# tRNA-specific 2-thiouridylase MnmA (mnmA), Staphylococcus aureus [Q2FXV6]

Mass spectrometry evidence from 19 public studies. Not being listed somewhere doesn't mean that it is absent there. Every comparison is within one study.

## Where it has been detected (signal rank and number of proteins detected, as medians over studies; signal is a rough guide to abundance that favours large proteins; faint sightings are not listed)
  cultured cells | no. 550 of 1300 (18 studies, middle half 380 to 640)

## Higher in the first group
  6 µM L15 (5 h) vs DMSO — Staphylococcus aureus USA300 Lac (JE2) cells — 1.8× (n=4)

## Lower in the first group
  nanopillar surface NW-850-5 vs smooth titanium control surface — Staphylococcus aureus Newman cells recovered from titanium discs after 24 h — 1.6× (n=3)
  monensin-resistant mutant 2 vs susceptible parent strain — Staphylococcus aureus USA300 JE2 strains grown in Mueller-Hinton broth — 1.5× (n=2)
  monensin-resistant mutant 4 vs susceptible parent strain — Staphylococcus aureus USA300 JE2 strains grown in Mueller-Hinton broth — 1.3× (n=2)
  6 h vs 3 h of growth — secreted proteins from Staphylococcus aureus USA300 LAC cultures grown in TSB — 2.1× (n=4)
  16 h vs 3 h of growth — secreted proteins from Staphylococcus aureus USA300 LAC cultures grown in TSB — 4.5× (n=4)